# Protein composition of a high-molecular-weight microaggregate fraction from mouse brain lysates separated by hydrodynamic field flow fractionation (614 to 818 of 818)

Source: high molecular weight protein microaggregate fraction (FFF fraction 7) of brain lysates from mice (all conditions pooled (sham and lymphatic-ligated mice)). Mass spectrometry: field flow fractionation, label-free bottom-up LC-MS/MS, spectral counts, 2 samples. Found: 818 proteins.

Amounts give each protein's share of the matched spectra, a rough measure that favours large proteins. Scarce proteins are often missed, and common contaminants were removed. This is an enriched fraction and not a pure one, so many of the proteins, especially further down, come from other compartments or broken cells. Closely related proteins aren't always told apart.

Ccdc6 (Coiled-coil domain-containing protein 6): 0.02%, seen in 1 of 2, known location: cytoplasm and cytoskeleton; Rap1gap2 (Rap1 GTPase-activating protein 2): 0.02%, seen in 1 of 2, known location: cytoplasm; Ppp1r12a (Protein phosphatase 1 regulatory subunit 12A): 0.02%, seen in 1 of 2, known location: cytoplasm and cytoskeleton; Txnrd2 (Thioredoxin reductase 2, mitochondrial): 0.02%, seen in 1 of 2, known location: mitochondrion; Dnajc6 (Auxilin): 0.02%, seen in 1 of 2, known location: cytoplasmic vesicle and clathrin-coated vesicle; Sfn (14-3-3 protein sigma): 0.02%, seen in 1 of 2, known location: cytoplasm and nucleus; Ndufs3 (NADH dehydrogenase [ubiquinone] iron-sulfur protein 3, mitochondrial): 0.02%, known location: mitochondrion; Hnrnpd (Heterogeneous nuclear ribonucleoprotein D): 0.02%; Th (Tyrosine 3-monooxygenase): 0.02%, known location: cytoplasm and perinuclear region; Nudt16l1 (Tudor-interacting repair regulator protein): 0.02%, known location: nucleus; Snrpd1 (Small nuclear ribonucleoprotein Sm D1): 0.019%, known location: cytoplasm and cytosol; Atp5f1e (ATP synthase F(1) complex subunit epsilon, mitochondrial): 0.019%, known location: mitochondrion; Csnk2b (Casein kinase II subunit beta): 0.019%, known location: nucleus; Ppia (Peptidyl-prolyl cis-trans isomerase A): 0.019%, known location: cytoplasm and secreted; Aqp4 (Aquaporin-4): 0.019%, known location: cell membrane and basolateral cell membrane; S100a13 (Protein S100-A13): 0.018%, known location: cytoplasm and secreted; Gpd1l (Glycerol-3-phosphate dehydrogenase 1-like protein): 0.018%, known location: cytoplasm; Nono (Non-POU domain-containing octamer-binding protein): 0.018%, known location: nucleus and nucleolus; Sh3kbp1 (SH3 domain-containing kinase-binding protein 1): 0.018%, seen in 1 of 2, known location: cytoplasm and cytoskeleton.
Capzb (F-actin-capping protein subunit beta): 0.018%, seen in 1 of 2; Nova2 (RNA-binding protein Nova-2): 0.018%, seen in 1 of 2, known location: nucleus; Khsrp (Far upstream element-binding protein 2): 0.018%, seen in 1 of 2, known location: nucleus and cytoplasm; Ppp1r1b (Protein phosphatase 1 regulatory subunit 1B): 0.018%, seen in 1 of 2, known location: cytoplasm; Lrrc59 (Leucine-rich repeat-containing protein 59): 0.018%, seen in 1 of 2, known location: microsome membrane and endoplasmic reticulum; Dnah11 (Dynein, axonemal, heavy chain 11): 0.018%, seen in 1 of 2; Nit1 (Deaminated glutathione amidase): 0.018%, seen in 1 of 2, known location: mitochondrion and cytoplasm; Puf60 (Poly(U)-binding-splicing factor PUF60): 0.018%, seen in 1 of 2, known location: nucleus; Crat (Carnitine O-acetyltransferase): 0.018%, seen in 1 of 2, known location: endoplasmic reticulum and peroxisome; Idh3b (Isocitrate dehydrogenase): 0.018%; Nap1l1 (Nucleosome assembly protein 1-like 1): 0.018%, known location: nucleus and cytoplasm; Hapln3 (Hyaluronan and proteoglycan link protein 3): 0.018%, known location: secreted and extracellular space; Pdia6 (Protein disulfide-isomerase A6): 0.018%, known location: endoplasmic reticulum and cell membrane; Slc4a4 (Anion exchange protein): 0.018%; Morc3 (MORC family CW-type zinc finger protein 3): 0.017%, seen in 1 of 2, known location: nucleus and nucleoplasm; Pygb (Alpha-1,4 glucan phosphorylase): 0.017%, seen in 1 of 2; Ctbp1 (C-terminal-binding protein 1): 0.017%, seen in 1 of 2, known location: cytoplasm and nucleus; Cbln1 (Cerebellin-1): 0.017%, seen in 1 of 2, known location: secreted and postsynaptic cell membrane; Diablo (Diablo IAP-binding mitochondrial protein): 0.017%, seen in 1 of 2, known location: mitochondrion and cytoplasm.
Fcgbp (Mucin-2): 0.017%, seen in 1 of 2; Cct2 (T-complex protein 1 subunit beta): 0.017%, known location: cytoplasm; Cadm2 (Cell adhesion molecule 2): 0.017%, known location: cell membrane and synapse; Sparcl1 (SPARC-like protein 1): 0.017%, known location: secreted and extracellular space; Bpnt1 (Uncharacterized protein): 0.017%; Tfg (PB1 domain-containing protein): 0.016%; Sncb (Beta-synuclein): 0.016%, known location: cytoplasm; Kpnb1 (Importin subunit beta-1): 0.016%, known location: cytoplasm and nucleus; Vgf (Neurosecretory protein VGF): 0.016%, seen in 1 of 2, known location: secreted and cytoplasmic vesicle; Isoc1 (Isochorismatase domain-containing protein 1): 0.016%, seen in 1 of 2; Pak3 (Serine/threonine-protein kinase PAK 3): 0.016%, seen in 1 of 2; Timm9 (Mitochondrial import inner membrane translocase subunit Tim9): 0.016%, seen in 1 of 2, known location: mitochondrion; Matr3 (Uncharacterized protein): 0.016%, seen in 1 of 2; Atp6v1g1 (V-type proton ATPase subunit G 1): 0.016%, seen in 1 of 2, known location: apical cell membrane; Shank1 (SH3 and multiple ankyrin repeat domains protein 1): 0.016%, seen in 1 of 2, known location: cytoplasm and synapse; Crocc (Rootletin): 0.016%, seen in 1 of 2, known location: cytoplasm and cytoskeleton; Eif4g1 (Eukaryotic translation initiation factor 4 gamma 1): 0.016%, seen in 1 of 2, known location: cytoplasm and nucleus; Pam (Peptidyl-glycine alpha-amidating monooxygenase): 0.016%, seen in 1 of 2, known location: cytoplasmic vesicle and secretory vesicle membrane; Paics (Bifunctional phosphoribosylaminoimidazole carboxylase/phosphoribosylaminoimidazole succinocarboxamide synthetase): 0.016%, seen in 1 of 2.
Clip1 (CAP-Gly domain-containing linker protein 1): 0.016%, seen in 1 of 2; Nup98 (Nuclear pore complex protein Nup98-Nup96): 0.016%, seen in 1 of 2, known location: nucleus and nuclear pore complex; RTRAF (RNA transcription, translation and transport factor protein): 0.016%, seen in 1 of 2, known location: nucleus and cytoplasm; Gsn (Gelsolin): 0.016%, seen in 1 of 2, known location: cytoplasm and cytoskeleton; Gsta4 (Glutathione S-transferase A4): 0.016%, seen in 1 of 2, known location: cytoplasm; Otub1 (Ubiquitin thioesterase OTUB1): 0.015%, known location: cytoplasm; Btf3 (Transcription factor BTF3): 0.015%, known location: cytoplasm and nucleus; Arpc5 (Actin-related protein 2/3 complex subunit 5): 0.015%, known location: cytoplasm and cytoskeleton; Pfdn1 (Prefoldin subunit 1): 0.015%; Decr1 (2,4-dienoyl-CoA reductase [(3E)-enoyl-CoA-producing], mitochondrial): 0.015%, known location: mitochondrion; Gprin1 (G protein-regulated inducer of neurite outgrowth 1): 0.015%, known location: cell membrane and cell projection; Nefh (Neurofilament heavy polypeptide): 0.015%, known location: cytoplasm and cytoskeleton; Ndufa2 (NADH dehydrogenase [ubiquinone] 1 alpha subcomplex subunit 2): 0.015%, known location: mitochondrion; Vat1l (Synaptic vesicle membrane protein VAT-1 homolog-like): 0.015%; Sod1 (Superoxide dismutase [Cu-Zn]): 0.015%, known location: cytoplasm and nucleus; Ppp2r2a (Serine/threonine-protein phosphatase 2A 55 kDa regulatory subunit B alpha isoform): 0.015%; Bcat1 (Branched-chain-amino-acid aminotransferase): 0.015%; Cracdl (Capping protein inhibiting regulator of actin like): 0.015%, seen in 1 of 2; Glg1 (Golgi apparatus protein 1): 0.015%, seen in 1 of 2, known location: cell membrane and Golgi.
Erc2 (ERC protein 2): 0.015%, seen in 1 of 2, known location: cytoplasm and synapse; Ube2l3 (UBC core domain-containing protein): 0.014%; Gnai1 (Guanine nucleotide-binding protein G(i) subunit alpha-1): 0.014%, known location: nucleus and cytoplasm; Mapk3 (Mitogen-activated protein kinase): 0.014%; Gmpr (GMP reductase 1): 0.014%, seen in 1 of 2; Hcfc1 (Host cell factor 1): 0.014%, seen in 1 of 2, known location: nucleus and cytoplasm; Tial1 (Nucleolysin TIAR): 0.014%, seen in 1 of 2, known location: nucleus and cytoplasm; Atp6v1c1 (V-type proton ATPase subunit C 1): 0.014%, seen in 1 of 2, known location: cytoplasmic vesicle and secretory vesicle; Oat (Ornithine aminotransferase, mitochondrial): 0.014%, seen in 1 of 2, known location: mitochondrion; Ubl4a (Ubiquitin-like protein 4A): 0.014%, seen in 1 of 2, known location: cytoplasm and cytosol; Abhd10 (Palmitoyl-protein thioesterase ABHD10, mitochondrial): 0.014%, seen in 1 of 2, known location: mitochondrion; Wasf1 (Actin-binding protein WASF1): 0.014%, seen in 1 of 2, known location: cytoplasm and cytoskeleton; Vamp2 (Vesicle-associated membrane protein 2): 0.014%, seen in 1 of 2, known location: cytoplasmic vesicle and secretory vesicle; U2af2 (Splicing factor U2AF 65 kDa subunit): 0.014%, seen in 1 of 2, known location: nucleus; Rnmt (mRNA cap guanine-N(7) methyltransferase): 0.014%, seen in 1 of 2, known location: nucleus; Calr (Calreticulin): 0.014%, seen in 1 of 2, known location: endoplasmic reticulum and cytoplasm; Ctsb (Cathepsin B): 0.014%, seen in 1 of 2, known location: lysosome and melanosome; Efhd2 (EF-hand domain-containing protein D2): 0.014%, seen in 1 of 2; Shoc2 (Leucine-rich repeat protein SHOC-2): 0.013%.
Slc12a5 (Solute carrier family 12 member 5): 0.013%, known location: cell membrane and cell projection; Actr3b (Actin-related protein 3B): 0.013%, known location: cytoplasm and cytoskeleton; Cstb (Cystatin-B): 0.013%, known location: cytoplasm; Rab7a (Ras-related protein Rab-7a): 0.013%, known location: cytoplasmic vesicle and phagosome membrane; Hsph1 (Heat shock protein 105 kDa): 0.012%, known location: cytoplasm and nucleus; Rab11b (Ras-related protein Rab-11B): 0.012%, known location: recycling endosome membrane and cytoplasmic vesicle; Ermn (Ermin): 0.012%, known location: cytoplasm and cytoskeleton; Dbnl (Drebrin-like protein): 0.012%, known location: cytoplasm and cytoskeleton; Sord (Sorbitol dehydrogenase): 0.012%, known location: mitochondrion and cell projection; Mtdh (Protein LYRIC): 0.012%, known location: endoplasmic reticulum and nucleus; Atp6v1h (V-type proton ATPase subunit H): 0.012%, known location: cytoplasmic vesicle and clathrin-coated vesicle membrane; Psat1 (Phosphoserine aminotransferase): 0.012%; Neo1 (Neogenin): 0.012%; Gnaq (Guanine nucleotide-binding protein G(q) subunit alpha): 0.012%, known location: cell membrane and Golgi; Wdr44 (WD repeat-containing protein 44): 0.012%, seen in 1 of 2, known location: cytoplasm and cytosol; Cacnb3 (Voltage-dependent L-type calcium channel subunit beta-3): 0.012%, seen in 1 of 2, known location: cytoplasm; Chmp2a (Charged multivesicular body protein 2a): 0.011%, seen in 1 of 2, known location: late endosome membrane and cytoplasm; Khdrbs1 (KH domain-containing, RNA-binding, signal transduction-associated protein 1): 0.011%, seen in 1 of 2, known location: nucleus and cytoplasm; Bag6 (Large proline-rich protein BAG6): 0.011%, seen in 1 of 2, known location: cytoplasm and cytosol.
Ndufa5 (NADH dehydrogenase [ubiquinone] 1 alpha subcomplex subunit 5): 0.011%, seen in 1 of 2, known location: mitochondrion; Aplp1 (Amyloid beta precursor like protein 1): 0.011%, seen in 1 of 2, known location: cell membrane and cytoplasm; Anxa5 (Annexin A5): 0.011%, seen in 1 of 2; Fam136a (Protein FAM136A): 0.011%, seen in 1 of 2; Prkar2a (cAMP-dependent protein kinase type II-alpha regulatory subunit): 0.011%, seen in 1 of 2; Eea1 (Early endosome antigen 1): 0.011%, seen in 1 of 2, known location: cytoplasm and early endosome membrane; Syngap1 (Ras/Rap GTPase-activating protein SynGAP): 0.011%, seen in 1 of 2, known location: membrane and synapse; Unc13b (Protein unc-13 homolog B): 0.011%, seen in 1 of 2; Bub3 (Mitotic checkpoint protein BUB3): 0.011%, seen in 1 of 2, known location: nucleus and chromosome; Sorbs1 (Sorbin and SH3 domain-containing protein 1): 0.011%, seen in 1 of 2; Rab3c (Ras-related protein Rab-3C): 0.011%, seen in 1 of 2, known location: cell membrane; Tubb6 (Tubulin beta-6 chain): 0.011%, known location: cytoplasm and cytoskeleton; Apba1 (Amyloid-beta A4 precursor protein-binding family A member 1): 0.011%, known location: cytoplasm and perinuclear region; Ap2m1 (AP-2 complex subunit mu): 0.011%, known location: cell membrane and membrane; Gnb5 (Guanine nucleotide-binding protein subunit beta-5): 0.011%, known location: membrane; Man2b1 (Lysosomal alpha-mannosidase): 0.011%, known location: lysosome; Atp2b1 (Plasma membrane calcium-transporting ATPase 1): 0.01%, known location: cell membrane and basolateral cell membrane; Tsn (Translin): 0.01%, known location: cytoplasm and nucleus; Pfdn6 (Prefoldin subunit 6): 0.01%.
Elob (Elongin-B): 0.01%, known location: nucleus; Rmdn1 (Regulator of microtubule dynamics protein 1): 0.01%, known location: cytoplasm and cytoskeleton; Psmd4 (26S proteasome non-ATPase regulatory subunit 4): 0.0097%; Cyb5b (Cytochrome b5 type B): 0.0097%, known location: mitochondrion; Septin4 (Septin-4): 0.0097%; Slc25a12 (Electrogenic aspartate/glutamate antiporter SLC25A12, mitochondrial): 0.0097%, known location: mitochondrion; Osbpl1a (Oxysterol-binding protein-related protein 1): 0.0097%, known location: late endosome; Acaa1a (3-ketoacyl-CoA thiolase A, peroxisomal): 0.0097%, known location: peroxisome; Ndrg3 (Protein NDRG3): 0.0097%; Hpcal4 (Hippocalcin-like protein 4): 0.0097%; Rcn1 (Reticulocalbin-1): 0.009%, seen in 1 of 2, known location: endoplasmic reticulum; Tom1 (Target of Myb1 membrane trafficking protein): 0.009%, seen in 1 of 2, known location: cytoplasm and endosome membrane; Glo1 (Lactoylglutathione lyase): 0.009%, seen in 1 of 2; Cadm1 (Cell adhesion molecule 1): 0.009%, seen in 1 of 2, known location: cell membrane and synaptic cell membrane; Sf3b3 (Splicing factor 3b, subunit 3): 0.009%, seen in 1 of 2; Nudt3 (Diphosphoinositol polyphosphate phosphohydrolase 1): 0.009%, seen in 1 of 2, known location: cytoplasm and nucleus; Hnrnpm (Heterogeneous nuclear ribonucleoprotein M): 0.009%, seen in 1 of 2, known location: nucleus; Txnl1 (Thioredoxin-like protein 1): 0.009%, seen in 1 of 2, known location: cytoplasm and nucleus; Wipf2 (WAS/WASL-interacting protein family member 2): 0.009%, seen in 1 of 2, known location: cytoplasm and cytoskeleton.
Rpl23a (Large ribosomal subunit protein uL23): 0.009%, seen in 1 of 2, known location: cytoplasm and nucleus; Ube2n (Ubiquitin-conjugating enzyme E2 N): 0.009%, seen in 1 of 2, known location: nucleus and cytoplasm; Nipsnap1 (Protein NipSnap homolog 1): 0.009%, seen in 1 of 2, known location: mitochondrion; Akap5 (A-kinase anchor protein 5): 0.009%, seen in 1 of 2, known location: postsynaptic recycling endosome membrane and cell projection; Ap3d1 (AP-3 complex subunit delta-1): 0.009%, seen in 1 of 2, known location: cytoplasm and Golgi; Enpp2 (Autotaxin): 0.009%, seen in 1 of 2, known location: secreted; Naxd (ATP-dependent (S)-NAD(P)H-hydrate dehydratase): 0.009%, seen in 1 of 2, known location: mitochondrion; Anxa7 (Annexin A7): 0.009%, seen in 1 of 2; Actbl2 (Beta-actin-like protein 2): 0.009%, seen in 1 of 2, known location: cytoplasm and cytoskeleton; Pabpc4 (Polyadenylate-binding protein): 0.009%, seen in 1 of 2; Calu (Calumenin): 0.009%, seen in 1 of 2, known location: endoplasmic reticulum and Golgi; Vbp1 (Prefoldin subunit 3): 0.009%, seen in 1 of 2, known location: cytoplasm and nucleus; Kars (Lysine--tRNA ligase): 0.009%, seen in 1 of 2; Cct6a (T-complex protein 1 subunit zeta): 0.0087%, seen in 1 of 2, known location: cytoplasm; Tpp1 (Tripeptidyl-peptidase 1): 0.0087%, seen in 1 of 2, known location: lysosome and melanosome; Plrg1 (Pleiotropic regulator 1): 0.0087%, seen in 1 of 2, known location: nucleus; Krt19 (Keratin, type I cytoskeletal 19): 0.0087%, seen in 1 of 2; Adss (Adenylosuccinate synthetase isozyme 2): 0.0087%, seen in 1 of 2; Ssbp1 (Single-stranded DNA-binding protein, mitochondrial): 0.0087%, seen in 1 of 2, known location: mitochondrion.
Snrpa (U1 small nuclear ribonucleoprotein A): 0.0087%, seen in 1 of 2, known location: nucleus; Snrpe (Small nuclear ribonucleoprotein E): 0.0087%, seen in 1 of 2, known location: cytoplasm and cytosol; Cct8 (T-complex protein 1 subunit theta): 0.0087%, seen in 1 of 2, known location: cytoplasm and cytoskeleton; Sh3glb2 (Endophilin-B2): 0.0081%, known location: cytoplasm; Eif1 (Eukaryotic translation initiation factor 1): 0.0081%, known location: cytoplasm; Atp6v0d1 (V-type proton ATPase subunit d 1): 0.0074%, known location: membrane and lysosome; Vim (Vimentin): 0.0074%, known location: cytoplasm and cytoskeleton; Rbbp4/Rbbp7 (Histone-binding protein RBBP4): 0.0068%, seen in 1 of 2, known location: nucleus and chromosome; Lasp1 (LIM and SH3 domain protein 1): 0.0068%, seen in 1 of 2, known location: cytoplasm and cell cortex; Hepacam (Hepatic and glial cell adhesion molecule): 0.0068%, seen in 1 of 2, known location: cytoplasm and cell membrane; Dync1li2 (Cytoplasmic dynein 1 light intermediate chain 2): 0.0068%, seen in 1 of 2, known location: cytoplasm and cytoskeleton; Eif3h (Eukaryotic translation initiation factor 3 subunit H): 0.0068%, seen in 1 of 2, known location: cytoplasm; Znf207 (BUB3-interacting and GLEBS motif-containing protein ZNF207): 0.0068%, seen in 1 of 2, known location: nucleus and chromosome; Hagh (Hydroxyacylglutathione hydrolase, mitochondrial): 0.0068%, seen in 1 of 2, known location: mitochondrion and cytoplasm; Cd82 (CD82 antigen): 0.0068%, seen in 1 of 2, known location: cell membrane and cytoplasmic vesicle; Pcdh1 (Protocadherin 1): 0.0068%, seen in 1 of 2; Rps5 (Small ribosomal subunit protein uS7): 0.0068%, seen in 1 of 2, known location: cytoplasm and nucleus; Dmtn (Dematin): 0.0068%, seen in 1 of 2, known location: cytoplasm and cytosol; Tf (Serotransferrin): 0.0068%, seen in 1 of 2, known location: secreted.
Wbp2 (WW domain-binding protein 2): 0.0068%, seen in 1 of 2, known location: cytoplasm and nucleus; Rims1 (Regulating synaptic membrane exocytosis protein 1): 0.0068%, seen in 1 of 2; Fah (Fumarylacetoacetase): 0.0068%, seen in 1 of 2; Ptk2 (Focal adhesion kinase 1): 0.0068%, seen in 1 of 2, known location: cell junction and focal adhesion; Pcp2 (Purkinje cell protein 2): 0.0068%, seen in 1 of 2; Gnpda1 (Glucosamine-6-phosphate deaminase 1): 0.0068%, seen in 1 of 2, known location: cytoplasm; Rgs7 (Regulator of G-protein signaling 7): 0.0068%, seen in 1 of 2, known location: cytoplasm and cytosol; Rhob (Rho-related GTP-binding protein RhoB): 0.0068%, seen in 1 of 2, known location: late endosome membrane and cell membrane; Ubqln2 (Ubiquilin-2): 0.0068%, seen in 1 of 2, known location: cytoplasm and nucleus; Cntnap4 (Contactin-associated protein-like 4): 0.0068%, seen in 1 of 2, known location: presynaptic cell membrane; Atp5f1c (ATP synthase F(1) complex subunit gamma, mitochondrial): 0.0068%, seen in 1 of 2, known location: mitochondrion; Clybl (Citramalyl-CoA lyase, mitochondrial): 0.0068%, seen in 1 of 2, known location: mitochondrion; Epn2 (Epsin-2): 0.0068%, seen in 1 of 2, known location: cytoplasm; Tln1 (Talin-1): 0.0068%, seen in 1 of 2, known location: cell projection and ruffle membrane; Celf2 (CUGBP Elav-like family member 2): 0.0068%, seen in 1 of 2.